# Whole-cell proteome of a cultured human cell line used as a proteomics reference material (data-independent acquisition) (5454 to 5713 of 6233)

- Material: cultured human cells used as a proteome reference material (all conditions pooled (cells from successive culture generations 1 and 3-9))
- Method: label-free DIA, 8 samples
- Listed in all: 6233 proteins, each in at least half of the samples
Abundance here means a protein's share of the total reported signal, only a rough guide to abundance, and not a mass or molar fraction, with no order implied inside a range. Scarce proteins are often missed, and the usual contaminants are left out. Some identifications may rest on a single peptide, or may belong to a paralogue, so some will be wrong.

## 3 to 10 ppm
AADAT (Kynurenine/alpha-aminoadipate aminotransferase, mitochondrial); ABRAXAS1 (BRCA1-A complex subunit Abraxas 1); ACAD10 (Acyl-CoA dehydrogenase family member 10); ACBD6 (Acyl-CoA-binding domain-containing protein 6); ACP6 (Lysophosphatidic acid phosphatase type 6); AJUBA (LIM domain-containing protein ajuba); AKAP9 (A-kinase anchor protein 9); ANAPC2 (Anaphase-promoting complex subunit 2); AP4S1 (AP-4 complex subunit sigma-1); AP5Z1 (AP-5 complex subunit zeta-1).
APOL1 (Apolipoprotein L1); APTX (Aprataxin); ARHGEF10L (Rho guanine nucleotide exchange factor 10-like protein); ARHGEF40 (Rho guanine nucleotide exchange factor 40); ARNT (Aryl hydrocarbon receptor nuclear translocator); ARSB (Arylsulfatase B); ASCC1 (Activating signal cointegrator 1 complex subunit 1); ATF2 (Cyclic AMP-dependent transcription factor ATF-2); ATP9B (Probable phospholipid-transporting ATPase IIB); BBX (HMG box transcription factor BBX).
BCAR3 (Breast cancer anti-estrogen resistance protein 3); BOD1 (Biorientation of chromosomes in cell division protein 1); BORCS6 (BLOC-1-related complex subunit 6); BRAT1 (Integrator complex assembly factor BRAT1); BRD7 (Bromodomain-containing protein 7); C1orf174 (UPF0688 protein C1orf174); C2CD2 (C2 domain-containing protein 2); C3orf38 (Uncharacterized protein C3orf38); C5orf24 (UPF0461 protein C5orf24); C6orf47 (Uncharacterized protein C6orf47).
CACUL1 (CDK2-associated and cullin domain-containing protein 1); CAMKK2 (Calcium/calmodulin-dependent protein kinase kinase 2); CBLB (E3 ubiquitin-protein ligase CBL-B); CCDC32 (Coiled-coil domain-containing protein 32); CCDC9B (Coiled-coil domain-containing protein 9B); CCNA2 (Cyclin-A2); CDAN1 (Codanin-1); CDC45 (Cell division control protein 45 homolog); CDH1 (Cadherin-1); CDHR2 (Cadherin-related family member 2).
CHCHD10 (Coiled-coil-helix-coiled-coil-helix domain-containing protein 10, mitochondrial); CHEK1 (Serine/threonine-protein kinase Chk1); COMMD8 (COMM domain-containing protein 8); CRYL1 (Lambda-crystallin homolog); CSRP2 (Cysteine and glycine-rich protein 2); CTDSP1 (Carboxy-terminal domain RNA polymerase II polypeptide A small phosphatase 1); CTSO (Cathepsin O); CWF19L2 (CWF19-like protein 2); CYB561D2 (Transmembrane reductase CYB561D2); DHX34 (Probable ATP-dependent RNA helicase DHX34).
DIPK1A (Divergent protein kinase domain 1A); DIPK2A (Divergent protein kinase domain 2A); DIS3L2 (DIS3-like exonuclease 2); DMAC2 (Distal membrane-arm assembly complex protein 2); DNAJB2 (DnaJ homolog subfamily B member 2); DNAJC14 (DnaJ homolog subfamily C member 14); DNAJC16 (DnaJ homolog subfamily C member 16); DNAJC17 (DnaJ homolog subfamily C member 17); DPH6 (Diphthine--ammonia ligase); DUSP6 (Dual specificity protein phosphatase 6).
DYRK1A (Dual specificity tyrosine-phosphorylation-regulated kinase 1A); ECD (Protein ecdysoneless homolog); EEF1AKMT4/EEF1AKMT4-ECE2 (EEF1A lysine methyltransferase 4); EHMT1 (Histone-lysine N-methyltransferase EHMT1); EHMT2 (Histone-lysine N-methyltransferase EHMT2); EIF4ENIF1 (Eukaryotic translation initiation factor 4E transporter); ELOF1 (Transcription elongation factor 1 homolog); EOLA1/EOLA2 (Protein EOLA1); FAIM (Fas apoptotic inhibitory molecule 1); FAM118B (Protein FAM118B).
FAM120B (Constitutive coactivator of peroxisome proliferator-activated receptor gamma); FAM177A1 (Protein FAM177A1); FAM234A (Protein FAM234A); FAM76B (Protein FAM76B); FBXO3 (F-box only protein 3); FBXO4 (F-box only protein 4); FBXO6 (F-box only protein 6); FCGRT (IgG receptor FcRn large subunit p51); FGD4 (FYVE, RhoGEF and PH domain-containing protein 4); FKBP7 (Peptidyl-prolyl cis-trans isomerase FKBP7).
FOSL2 (Fos-related antigen 2); FPGT (Fucose-1-phosphate guanylyltransferase); GABARAPL1 (Gamma-aminobutyric acid receptor-associated protein-like 1); GALNT5 (Polypeptide N-acetylgalactosaminyltransferase 5); GALT (Galactose-1-phosphate uridylyltransferase); GATB (Glutamyl-tRNA(Gln) amidotransferase subunit B, mitochondrial); GATC (Glutamyl-tRNA(Gln) amidotransferase subunit C, mitochondrial); GCC1 (GRIP and coiled-coil domain-containing protein 1); GPALPP1 (GPALPP motifs-containing protein 1); GPRASP2 (G-protein coupled receptor-associated sorting protein 2).
GSTCD (Glutathione S-transferase C-terminal domain-containing protein); GXYLT1 (Glucoside xylosyltransferase 1); GZF1 (GDNF-inducible zinc finger protein 1); HDHD2 (Haloacid dehalogenase-like hydrolase domain-containing protein 2); HNF1A (Hepatocyte nuclear factor 1-alpha); HPS6 (BLOC-2 complex member HPS6); HUS1 (Checkpoint protein HUS1); ID1 (DNA-binding protein inhibitor ID-1); ID3 (DNA-binding protein inhibitor ID-3); IL6ST (Interleukin-6 receptor subunit beta).
ING4 (Inhibitor of growth protein 4); INIP (SOSS complex subunit C); INTS2 (Integrator complex subunit 2); IRS1 (Insulin receptor substrate 1); ITPKC (Inositol-trisphosphate 3-kinase C); ITSN2 (Intersectin-2); KDM2B (Lysine-specific demethylase 2B); KHDC4 (KH homology domain-containing protein 4); KIAA1217 (Sickle tail protein homolog); KIAA1671 (Uncharacterized protein KIAA1671).
KIF13A (Kinesin-like protein KIF13A); KIF15 (Kinesin-like protein KIF15); KIFAP3 (Kinesin-associated protein 3); KLF13 (Krueppel-like factor 13); KMT2D (Histone-lysine N-methyltransferase 2D); LDAH (Lipid droplet-associated hydrolase); LEPROT (Leptin receptor gene-related protein); LETMD1 (LETM1 domain-containing protein 1); LIN7B (Protein lin-7 homolog B); LMBR1 (Limb region 1 protein homolog).
LRCH4 (Leucine-rich repeat and calponin homology domain-containing protein 4); LRRC1 (Leucine-rich repeat-containing protein 1); LYRM4 (LYR motif-containing protein 4); MALSU1 (Mitochondrial assembly of ribosomal large subunit protein 1); MAP3K7 (Mitogen-activated protein kinase kinase kinase 7); MAP4K3 (Mitogen-activated protein kinase kinase kinase kinase 3); MCRS1 (Microspherule protein 1); MCUR1 (Mitochondrial calcium uniporter regulator 1); MED28 (Mediator of RNA polymerase II transcription subunit 28); MIGA2 (Mitoguardin 2).
MIPEP (Mitochondrial intermediate peptidase); MLKL (Mixed lineage kinase domain-like protein); MPLKIP (M-phase-specific PLK1-interacting protein); MRFAP1 (MORF4 family-associated protein 1); MRPL20 (Large ribosomal subunit protein bL20m); MRPL33 (Large ribosomal subunit protein bL33m); MRTFB (Myocardin-related transcription factor B); MTHFR (Methylenetetrahydrofolate reductase (NADPH)); MTMR6 (Phosphatidylinositol-3,5-bisphosphate 3-phosphatase MTMR6); MZT2B/MZT2A (Mitotic-spindle organizing protein 2B).
N4BP1 (NEDD4-binding protein 1); NCDN (Neurochondrin); NEK6 (Serine/threonine-protein kinase Nek6); NEPRO (Nucleolus and neural progenitor protein); NF2 (Merlin); NFATC2 (Nuclear factor of activated T-cells, cytoplasmic 2); NOTCH2 (Neurogenic locus notch homolog protein 2); NPRL3 (GATOR1 complex protein NPRL3); NSD2 (Histone-lysine N-methyltransferase NSD2); NSD3 (Histone-lysine N-methyltransferase NSD3).
NSMCE4A (Non-structural maintenance of chromosomes element 4 homolog A); NUDT14 (Uridine diphosphate glucose pyrophosphatase NUDT14); OARD1 (ADP-ribose glycohydrolase OARD1); PALS1 (Protein PALS1); PAXIP1 (PAX-interacting protein 1); PCYOX1L (Prenylcysteine oxidase 1-like); PEX12 (Peroxisome assembly protein 12); PEX13 (Peroxisomal membrane protein PEX13); PGS1 (CDP-diacylglycerol--glycerol-3-phosphate 3-phosphatidyltransferase, mitochondrial); PHACTR4 (Phosphatase and actin regulator 4).
PHKG2 (Phosphorylase b kinase gamma catalytic chain, liver/testis isoform); PHLDB1 (Pleckstrin homology-like domain family B member 1); PIK3CA (Phosphatidylinositol 4,5-bisphosphate 3-kinase catalytic subunit alpha isoform); PLCD3 (1-phosphatidylinositol 4,5-bisphosphate phosphodiesterase delta-3); PLXNA2 (Plexin-A2); POLB (DNA polymerase beta); POLE2 (DNA polymerase epsilon subunit 2); PPP1R9B (Neurabin-2); PPTC7 (Protein phosphatase PTC7 homolog); PRIM1 (DNA primase small subunit).
PRKRIP1 (PRKR-interacting protein 1); PRMT6 (Protein arginine N-methyltransferase 6); PRORP (Mitochondrial ribonuclease P catalytic subunit); PRPF39 (Pre-mRNA-processing factor 39); PRR5L (Proline-rich protein 5-like); PTGR3 (Prostaglandin reductase 3); QRSL1 (Glutamyl-tRNA(Gln) amidotransferase subunit A, mitochondrial); RALBP1 (RalA-binding protein 1); RALGAPB (Ral GTPase-activating protein subunit beta); RANBP10 (Ran-binding protein 10).
RANGRF (Ran guanine nucleotide release factor); RAPGEF1 (Rap guanine nucleotide exchange factor 1); RAPH1 (Ras-associated and pleckstrin homology domains-containing protein 1); RASA4B/RASA4 (Ras GTPase-activating protein 4B); RBM5 (RNA-binding protein 5); RECQL5 (ATP-dependent DNA helicase Q5); RELB (Transcription factor RelB); RING1 (E3 ubiquitin-protein ligase RING1); RNF128 (E3 ubiquitin-protein ligase RNF128); RNF170 (E3 ubiquitin-protein ligase RNF170).
ROR1 (Inactive tyrosine-protein kinase transmembrane receptor ROR1); RTL8B/RTL8A (Retrotransposon Gag-like protein 8B); RTN4IP1 (NAD(P)H oxidoreductase RTN4IP1, mitochondrial); SCFD2 (Sec1 family domain-containing protein 2); SDHAF3 (Succinate dehydrogenase assembly factor 3, mitochondrial); SDR16C5 (Epidermal retinol dehydrogenase 2); SEL1L3 (Protein sel-1 homolog 3); SELENOF (Selenoprotein F); SETD1A (Histone-lysine N-methyltransferase SETD1A); SETMAR (Histone-lysine N-methyltransferase SETMAR).
SGK2 (Serine/threonine-protein kinase Sgk2); SIL1 (Nucleotide exchange factor SIL1); SIRT7 (NAD-dependent protein deacetylase sirtuin-7); SLC2A13 (Proton myo-inositol cotransporter); SLC39A6 (Zinc transporter ZIP6); SLC43A2 (Large neutral amino acids transporter small subunit 4); SLC51B (Organic solute transporter subunit beta); SPAAR (Small regulatory polypeptide of amino acid response); SPECC1L (Cytospin-A); SPHK1 (Sphingosine kinase 1).
SPSB2 (SPRY domain-containing SOCS box protein 2); SS18L2 (SS18-like protein 2); ST3GAL4 (CMP-N-acetylneuraminate-beta-galactosamide-alpha-2,3-sialyltransferase 4); STIM2 (Stromal interaction molecule 2); SYNJ2 (Synaptojanin-2); TADA3 (Transcriptional adapter 3); TAF2 (Transcription initiation factor TFIID subunit 2); TAF5 (Transcription initiation factor TFIID subunit 5); TBC1D10A (TBC1 domain family member 10A); TBC1D2B (TBC1 domain family member 2B).
TCP11L1 (T-complex protein 11-like protein 1); TENT4B (Terminal nucleotidyltransferase 4B); TGFB2 (Transforming growth factor beta-2 proprotein); TGFBI (Transforming growth factor-beta-induced protein ig-h3); TGFBRAP1 (Transforming growth factor-beta receptor-associated protein 1); THBS1 (Thrombospondin-1); TLE5 (TLE family member 5); TMEM176B (Transmembrane protein 176B); TMX4 (Thioredoxin-related transmembrane protein 4); TNFRSF12A (Tumor necrosis factor receptor superfamily member 12A).
TOPBP1 (DNA topoisomerase 2-binding protein 1); TRAPPC11 (Trafficking protein particle complex subunit 11); TRIM11 (E3 ubiquitin-protein ligase TRIM11); TRIM3 (Tripartite motif-containing protein 3); TRPC4AP (Short transient receptor potential channel 4-associated protein); TSC1 (Hamartin); TSPAN33 (Tetraspanin-33); TTC5 (Tetratricopeptide repeat protein 5); TUBGCP2 (Gamma-tubulin complex component 2); UBR1 (E3 ubiquitin-protein ligase UBR1).
UGT2B7 (UDP-glucuronosyltransferase 2B7); ULK1 (Serine/threonine-protein kinase ULK1); UNK (RING finger protein unkempt homolog); USF2 (Upstream stimulatory factor 2); USP33 (Ubiquitin carboxyl-terminal hydrolase 33); USP48 (Ubiquitin carboxyl-terminal hydrolase 48); VIPAS39 (Spermatogenesis-defective protein 39 homolog); WDR7 (WD repeat-containing protein 7); WIZ (Protein Wiz); YEATS4 (YEATS domain-containing protein 4).
ZBTB7B (Zinc finger and BTB domain-containing protein 7B); ZBTB8OS (Protein archease); ZC3H7A (Zinc finger CCCH domain-containing protein 7A); ZDHHC6 (Palmitoyltransferase ZDHHC6); ZFAND2B (AN1-type zinc finger protein 2B); ZNF281 (Zinc finger protein 281); ZNF330 (Zinc finger protein 330); ZNF592 (Zinc finger protein 592); ZNF668 (Zinc finger protein 668); ZNF888/ZNF28/ZNF468 (Zinc finger protein 888).